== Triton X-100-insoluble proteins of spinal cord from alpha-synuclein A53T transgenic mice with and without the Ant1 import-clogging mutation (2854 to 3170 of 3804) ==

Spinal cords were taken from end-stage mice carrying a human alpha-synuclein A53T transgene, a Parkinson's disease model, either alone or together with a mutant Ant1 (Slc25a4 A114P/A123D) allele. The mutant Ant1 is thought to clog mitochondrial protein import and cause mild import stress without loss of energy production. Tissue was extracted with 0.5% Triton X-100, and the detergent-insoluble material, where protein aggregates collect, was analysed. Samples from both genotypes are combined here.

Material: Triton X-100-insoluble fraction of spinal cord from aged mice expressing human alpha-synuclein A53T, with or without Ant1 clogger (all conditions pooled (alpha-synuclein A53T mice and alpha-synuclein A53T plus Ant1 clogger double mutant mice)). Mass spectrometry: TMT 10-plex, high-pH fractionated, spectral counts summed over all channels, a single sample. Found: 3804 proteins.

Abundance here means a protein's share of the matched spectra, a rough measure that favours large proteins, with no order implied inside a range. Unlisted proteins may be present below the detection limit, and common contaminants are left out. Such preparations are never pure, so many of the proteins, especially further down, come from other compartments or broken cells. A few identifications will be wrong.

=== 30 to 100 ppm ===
2410002F23Rik [Q3T9M2]
5031439G07Rik [B1APX2]
Aamdc [Q8R0P4]; known location: cytoplasm
Aarsd1 [Q3THG9]; known location: cytoplasm
Abca5 [Q8K448]; known location: Golgi and lysosome
Abcd2 [Q61285]; known location: peroxisome
Abi1 [Q8CBW3]; known location: cytoplasm and nucleus
Abraxas2 [Q3TCJ1]; known location: cytoplasm and nucleus
Acap2 [Q6ZQK5]; known location: endosome membrane and cell membrane
Acbd3 [Q8BMP6]; known location: Golgi and mitochondrion
Acot1 [O55137]; known location: cytoplasm and cytosol
Actl6a [Q9Z2N8]; known location: nucleus
Adad1 [Q5SUE7]; known location: nucleus
Aifm2 [Q8BUE4]; known location: lipid droplet and cell membrane
Aimp2 [Q8R010]; known location: cytoplasm and cytosol
Akap7 [O55074]; known location: lateral cell membrane
Akr7a2 [Q8CG76]; known location: mitochondrion and Golgi
Akt1s1 [Q9D1F4]; known location: cytoplasm and cytosol
Alad [P10518]; known location: cytoplasm and cytosol
Ampd3 [O08739]
Anapc4 [Q91W96]; known location: nucleus
Ankh [Q9JHZ2]; known location: cell membrane
Ankrd13a [Q80UP5]; known location: cell membrane and late endosome
Ankrd50 [F7BE84]
Anks1a [P59672]; known location: cytoplasm and cell projection
Ap1s1 [P61967]; known location: Golgi and cytoplasmic vesicle membrane
Apba1 [B2RUJ5]; known location: cytoplasm and perinuclear region
Arfgef1 [G3X9K3]; known location: cytoplasm and perinuclear region
Arl6ip1 [Q9JKW0]; known location: endomembrane system and endoplasmic reticulum
Arl6ip5 [Q8R5J9]; known location: endoplasmic reticulum and cell membrane
Ascc3 [E9PZJ8]; known location: nucleus and cytoplasm
Asns [Q61024]
Asph [Q8BSY0]; known location: endoplasmic reticulum and sarcoplasmic reticulum membrane
Atat1 [Q8K341]; known location: cytoplasm and membrane
Atg5 [Q99J83]; known location: cytoplasm and preautophagosomal structure membrane
Bcap29 [Q61334]; known location: endoplasmic reticulum
Becn1 [O88597]; known location: cytoplasm and Golgi
Begain [Q68EF6]; known location: cytoplasm and membrane
Bola2 [Q8BGS2]; known location: cytoplasm and nucleus
Bpgm [P15327]
Ca3 [P16015]; known location: cytoplasm
Ca4 [Q64444]; known location: cell membrane
Cacna1e [Q61290]; known location: membrane
Cadm1 [Q8R5M8]; known location: cell membrane and synaptic cell membrane
Carhsp1 [Q9CR86]; known location: cytoplasm and p-body
Carns1 [Q6ZPS2]
Caskin2 [Q8VHK1]; known location: cytoplasm
Cavin2 [Q63918]; known location: cytoplasm and cytosol
Cbln1 [Q9R171]; known location: secreted and postsynaptic cell membrane
Ccar2 [Q8VDP4]; known location: nucleus and cytoplasm
Ccdc93 [Q7TQK5]; known location: early endosome
Cd101 [A8E0Y8]; known location: membrane
Cd38 [P56528]; known location: membrane
Cdc27 [A2A6Q5]; known location: nucleus and cytoplasm
Cdk11b [P24788]
Cdr2 [P97817]
Chd6 [A3KFM7]; known location: nucleus and nucleoplasm
Clic5 [Q8BXK9]; known location: Golgi and cytoplasm
Cmbl [Q8R1G2]; known location: cytoplasm and cytosol
Col5a2 [Q3U962]; known location: secreted and extracellular space
Cox7a2l [Q61387]; known location: mitochondrion
Cpne4 [Q8BLR2]
Cpsf2 [O35218]; known location: nucleus
Crbn [Q8C7D2]; known location: cytoplasm and nucleus
Creld1 [Q91XD7]; known location: membrane
Crip2 [Q9DCT8]
Cryz [P47199]; known location: cytoplasm
Cstf2 [Q8BIQ5]; known location: nucleus
Ctsa [P16675]; known location: lysosome
Ctsf [Q9R013]; known location: lysosome
Cwc22 [Q8C5N3]; known location: nucleus
Cyld [Q80TQ2]; known location: cytoplasm and perinuclear region
Czib [Q8BHG2]
Dag1 [Q62165]; known location: secreted and extracellular space
Daglb [Q91WC9]; known location: cell membrane
Dapk3 [O54784]; known location: nucleus and pml body
Denr [Q9CQJ6]; known location: cytoplasm
Dlgap4 [B1AZP2]; known location: membrane
Dnajb14 [Q149L6]; known location: endoplasmic reticulum and nucleus
Dnajc8 [Q6NZB0]; known location: nucleus
Dpp10 [Q6NXK7]; known location: cell membrane
Dpp8 [Q80YA7]; known location: cytoplasm
Dpy19l1 [A6X919]; known location: endoplasmic reticulum
Dynlt3 [P56387]; known location: nucleus and cytoplasm
Dyrk1a [Q61214]; known location: nucleus
Ebna1bp2 [Q9D903]; known location: nucleus and nucleolus
Eif2a [Q8BJW6]
Eif6 [O55135]; known location: cytoplasm and nucleus
Emc2 [Q9CRD2]; known location: endoplasmic reticulum
Emc7 [Q9EP72]; known location: endoplasmic reticulum
Erp44 [Q9D1Q6]; known location: endoplasmic reticulum
Evl [P70429]; known location: cytoplasm and cytoskeleton
Fahd2a [Q3TC72]; known location: mitochondrion
Fam171a1 [A2ATK9]
Fam91a1 [Q3UVG3]; known location: Golgi and cytoplasmic vesicle
Fat1 [A0A1L1SQU7]
Fermt3 [Q8K1B8]; known location: cell projection and podosome
Fez1 [Q8K0X8]; known location: cytoplasm and cytoskeleton
Fip1l1 [Q9D824]; known location: nucleus
Fntb [Q8K2I1]
Frmd5 [Q6P5H6]; known location: cell junction and adherens junction
Frrs1l [B1AXV0]; known location: cell membrane and synapse
Fv1 [P70213]
Fyco1 [Q8VDC1]; known location: cytoplasmic vesicle and autophagosome
Gar1 [Q9CY66]; known location: nucleus and nucleolus
Get3 [O54984]; known location: cytoplasm and endoplasmic reticulum
Get4 [Q9D1H7]; known location: cytoplasm and cytosol
Gkap1 [Q9JMB0]; known location: Golgi
Gmds [Q8K0C9]
Gng8 [P63078]; known location: cell membrane
Gorasp2 [Q99JX3]; known location: Golgi and endoplasmic reticulum
Gpc4 [P51655]; known location: cell membrane and secreted
Gpnmb [Q99P91]; known location: cell membrane and melanosome membrane
Gpr37l1 [Q99JG2]; known location: cell membrane and cell projection
Grip2 [G3XA20]
Grm5 [Q3UVX5]; known location: cell membrane
Gsk3a [Q2NL51]
Gvin1 [Q80SU7]; known location: cytoplasm and cytosol
H2-D1 [P01899]; known location: membrane
Hcfc1 [Q61191]; known location: nucleus and cytoplasm
Hebp2 [Q9WU63]; known location: cytoplasm and mitochondrion
Herc1 [E9PZP8]
Hnmt [Q91VF2]; known location: cytoplasm
Hopx [Q8R1H0]; known location: nucleus and cytoplasm
Hsd17b8 [P50171]; known location: mitochondrion
Hspb6 [Q5EBG6]; known location: cytoplasm and nucleus
Htt [P42859]; known location: cytoplasm and nucleus
Iap [P03975]
Igkc [P01837]
Ilvbl [Q8BU33]; known location: endoplasmic reticulum
Impdh2 [P24547]; known location: cytoplasm and nucleus
Irgm1 [Q60766]; known location: Golgi and cell membrane
Isg15 [Q64339]; known location: cytoplasm and secreted
Itga6 [Q61739]; known location: cell membrane
Itih3 [Q61704]; known location: secreted
Jakmip1 [Q8BVL9]; known location: cytoplasm and cytoskeleton
Jcad [Q5DTX6]; known location: cell junction and adherens junction
Kank3 [Q9Z1P7]
Kcmf1 [Q80UY2]; known location: cytoplasm and late endosome
Kcnc1 [P15388]; known location: cell membrane and cell projection
Kctd8 [Q50H33]; known location: presynaptic cell membrane and postsynaptic cell membrane
Kiaa0513 [Q8R0A7]
Kidins220 [E9Q9B7]
Kyat3 [Q71RI9]
Lamp5 [Q9D387]; known location: cytoplasmic vesicle membrane and cell membrane
Lamtor1 [Q9CQ22]; known location: lysosome and late endosome membrane
Lamtor3 [O88653]; known location: late endosome membrane
Lmbrd2 [Q8C561]; known location: cell membrane
Lmo7 [A0AAQ4VMW3]
Lmtk3 [Q5XJV6]; known location: membrane and cell projection
Lpar1 [P61793]; known location: cell surface and cell membrane
Lpcat2 [Q8BYI6]; known location: endoplasmic reticulum and Golgi
Lrch1 [P62046]; known location: cytoplasm
Lsm8 [Q6ZWM4]; known location: nucleus
Ly6c1 [P0CW02]; known location: cell membrane
Ly6g6e [Q8K1T6]; known location: cell surface and cell membrane
Lzts2 [Q91YU6]; known location: cytoplasm and cytoskeleton
Man2c1 [Q91W89]; known location: cytoplasm
Map2k6 [P70236]; known location: nucleus and cytoplasm
Map2k7 [Q8CE90]; known location: nucleus and cytoplasm
Mark4 [Q8CIP4]; known location: cytoplasm and cytoskeleton
Mars1 [Q68FL6]; known location: cytoplasm and cytosol
Mat2b [Q99LB6]
Mdga2 [P60755]; known location: cell membrane
Mecr [Q9DCS3]; known location: mitochondrion
Mical1 [Q8VDP3]; known location: cytoplasm and cytoskeleton
Mindy1 [Q76LS9]
Morf4l1 [P60762]; known location: nucleus
Mpp3 [O88910]; known location: apical cell membrane and cell membrane
Mpst [Q99J99]; known location: cytoplasm and mitochondrion
Mri1 [Q9CQT1]; known location: cytoplasm and nucleus
Mrpl10 [Q3TBW2]; known location: mitochondrion
Mrpl18 [Q9CQL5]; known location: mitochondrion
Mrpl22 [Q8BU88]; known location: mitochondrion
Mrpl30 [Q9D7N6]; known location: mitochondrion
Mrpl38 [Q8K2M0]; known location: mitochondrion
Mrpl47 [Q8K2Y7]; known location: mitochondrion
Mrpl49 [Q9CQ40]; known location: mitochondrion
Mrpl53 [Q9D1H8]; known location: mitochondrion
Mrps33 [Q9D2R8]; known location: mitochondrion
Mtrex [Q9CZU3]; known location: nucleus and nucleoplasm
Nacad [Q5SWP3]; known location: cytoplasm and nucleus
Nae1 [Q8VBW6]; known location: cell membrane
Nat10 [Q8K224]; known location: nucleus and nucleolus
Nceh1 [Q8BLF1]; known location: cell membrane and microsome
Neb [A0A571BF58]
Nek9 [Q8K1R7]; known location: cytoplasm and nucleus
Nfix [P70257]; known location: nucleus
Ngly1 [Q9JI78]; known location: cytoplasm
Nif3l1 [Q9EQ80]; known location: cytoplasm and nucleus
Nop2 [Q922K7]; known location: nucleus and nucleolus
Npc1 [O35604]; known location: late endosome membrane and lysosome
Nrbp2 [Q91V36]; known location: cytoplasm
Numb [Q9QZS3]; known location: cell membrane and endosome membrane
Nup214 [Q80U93]; known location: nucleus and nuclear pore complex
Nup37 [Q9CWU9]; known location: chromosome and centromere
Oplah [Q8K010]; known location: cytoplasm and cytosol
Pafah1b2 [Q61206]; known location: cytoplasm
Parl [Q5XJY4]; known location: mitochondrion and nucleus
Pbdc1 [Q9D0B6]
Pcdhgc3 [Q91XX1]
Pcyox1 [Q9CQF9]; known location: lysosome
Pcyox1l [Q8C7K6]; known location: secreted
Pdyn [O35417]; known location: secreted
Pgam5 [Q8BX10]; known location: mitochondrion
Pin1 [Q9QUR7]; known location: nucleus and cytoplasm
Pip4p1 [Q3TWL2]; known location: late endosome membrane and lysosome
Pitpnb [P53811]; known location: Golgi and endoplasmic reticulum
Pja1 [O55176]
Plcg1 [Q62077]; known location: cell projection and lamellipodium
Plin4 [O88492]; known location: cell membrane and cytoplasm
Plxna4 [Q80UG2]; known location: cell membrane
Plxnb1 [Q8CJH3]; known location: cell membrane
Pmch [P56942]; known location: secreted
Pmp2 [P24526]; known location: cytoplasm
Pmpcb [Q9CXT8]; known location: mitochondrion
Polr2c [P97760]; known location: nucleus
Ppm1b [P36993]; known location: cytoplasm and cytosol
Ppm1e [Q80TL0]; known location: nucleus and cytoplasm
Ppm1g [Q61074]; known location: nucleus and membrane
Ppp1r12b [Q8BG95]; known location: cytoplasm and cytoskeleton
Ppp1r14a [Q91VC7]; known location: cytoplasm
Prkag2 [Q91WG5]
Prkcd [P28867]; known location: cytoplasm and perinuclear region
Prpf38b [Q80SY5]; known location: nucleus
Psme1 [P97371]
Ptp4a2 [O70274]; known location: cell membrane and early endosome
Ptpn1 [P35821]; known location: endoplasmic reticulum
Pym1 [Q8CHP5]; known location: cytoplasm and nucleus
Rabgap1 [A2AWA9]; known location: cytoplasm and cytosol
Rabgef1 [Q9JM13]; known location: cytoplasm and early endosome
Ralgapb [Q8BQZ4]
Ranbp6 [Q8BIV3]; known location: cytoplasm and nucleus
Rbm15 [Q0VBL3]; known location: nucleus and nucleoplasm
Rbm4b [Q8VE92]; known location: nucleus and nucleolus
Rbms1 [Q91W59]; known location: nucleus
Rcbtb1 [Q6NXM2]; known location: nucleus
Rcc1 [Q8VE37]; known location: nucleus and chromosome
Reep5 [Q60870]; known location: endoplasmic reticulum and sarcoplasmic reticulum membrane
Relch [Q148V7]; known location: recycling endosome and Golgi
Rgs10 [Q9CQE5]; known location: cytoplasm and cytosol
Rmdn1 [Q9DCV4]; known location: cytoplasm and cytoskeleton
Rmdn2 [Q8BSE0]; known location: membrane and cytoplasm
Rnf213 [E9Q555]; known location: cytoplasm and cytosol
RO60 [O08848]; known location: cytoplasm
S100a11 [P50543]; known location: cytoplasm and nucleus
Safb2 [Q80YR5]; known location: cytoplasm and nucleus
Sar1b [Q9CQC9]; known location: endoplasmic reticulum and Golgi
Saraf [Q8R3Q0]; known location: endoplasmic reticulum
Sash1 [P59808]; known location: cytoplasm
Sbf2 [E9PXF8]; known location: cytoplasm and perinuclear region
Scaper [F8VQ70]
Sco2 [Q8VCL2]; known location: mitochondrion
Sdf2l1 [Q9ESP1]; known location: endoplasmic reticulum
Setd3 [Q91WC0]; known location: cytoplasm and nucleus
Sez6l2 [Q4V9Z5]; known location: cell membrane and endoplasmic reticulum
Skic2 [Q6NZR5]; known location: nucleus and cytoplasm
Slc27a2 [O35488]; known location: endoplasmic reticulum and peroxisome
Slc4a8 [Q8JZR6]; known location: cell membrane and apical cell membrane
Slc6a17 [Q8BJI1]; known location: cytoplasmic vesicle and secretory vesicle
Slc9a6 [A1L3P4]; known location: endosome membrane and recycling endosome membrane
Snx12 [O70493]; known location: membrane
Spata2 [Q8K004]; known location: cytoplasm and nucleus
Srp54 [P14576]; known location: nucleus and cytoplasm
Stag2 [O35638]; known location: nucleus and chromosome
Stau2 [Q8CJ67]; known location: cytoplasm and nucleus
Stom [P54116]; known location: cell membrane and cytoplasm
Ston2 [Q8BZ60]; known location: cytoplasm and membrane
Strbp [Q91WM1]; known location: cytoplasm and cytoskeleton
Stx5 [Q8K1E0]; known location: endoplasmic reticulum and Golgi
Stxbp5l [Q5DQR4]; known location: cytoplasm and cell membrane
Sun1 [Q9D666]; known location: nucleus and cytoplasmic vesicle
Surf4 [Q64310]; known location: endoplasmic reticulum and Golgi
Sytl2 [Q99N50]; known location: melanosome membrane and cell membrane
Tax1bp1 [Q3UKC1]; known location: cytoplasm and mitochondrion
Tbc1d17 [Q8BYH7]; known location: cytoplasmic vesicle and autophagosome
Tcof1 [O08784]; known location: nucleus and nucleolus
Tex2 [Q6ZPJ0]; known location: endoplasmic reticulum and nucleus
Tial1 [P70318]; known location: nucleus and cytoplasm
Timm8b [P62077]; known location: mitochondrion
Tiprl [Q8BH58]; known location: cytoplasm
Tmeff1 [Q6PFE7]; known location: cell membrane
Tmem11 [Q8BK08]; known location: mitochondrion
Tmem201 [A2A8U2]; known location: nucleus
Tmem50b [Q9D1X9]; known location: endoplasmic reticulum and Golgi
Tmx4 [Q8C0L0]; known location: nucleus and endoplasmic reticulum
Tnni2 [P13412]
Tph2 [Q8CGV2]
Trap1 [Q9CQN1]; known location: mitochondrion
Trappc8 [A0A286YCX6]
Trip12 [G5E870]; known location: nucleus and nucleoplasm
Tsfm [Q9CZR8]; known location: mitochondrion
Tspan14 [Q8QZY6]; known location: cell membrane
Tsr1 [Q5SWD9]; known location: nucleus and nucleolus
Ttc1 [Q91Z38]
Ttyh1 [Q9D3A9]; known location: cell membrane
Ube2d2 [P62838]
Ubfd1 [Q78JW9]
Uchl3 [Q9JKB1]; known location: cytoplasm
Usp11 [Q99K46]; known location: nucleus and cytoplasm
Usp4 [P35123]; known location: cytoplasm and nucleus
Usp46 [P62069]; known location: cytoplasm
Usp53 [P15975]; known location: cell junction and tight junction
Vav1 [P27870]
Vipas39 [Q8BGQ1]; known location: cytoplasm and cytoplasmic vesicle
Vps13a [Q5H8C4]; known location: mitochondrion and endoplasmic reticulum
Vps52 [Q8C754]; known location: Golgi and endosome membrane
Vti1b [O88384]; known location: early endosome membrane and late endosome membrane
Wasf3 [Q8VHI6]; known location: cytoplasm and cytoskeleton
Wdr18 [Q4VBE8]; known location: nucleus and nucleolus
Wnk2 [Q3UH66]; known location: cytoplasm and cell membrane
Ylpm1 [Q9R0I7]; known location: nucleus
Ythdc2 [B2RR83]; known location: cytoplasm and perinuclear region
Zfr [O88532]; known location: nucleus and cytoplasm
Zmat2 [Q9CPW7]; known location: nucleus
Znf800 [Q0VEE6]; known location: nucleus
Zrsr2-ps1 [Q64707]; known location: nucleus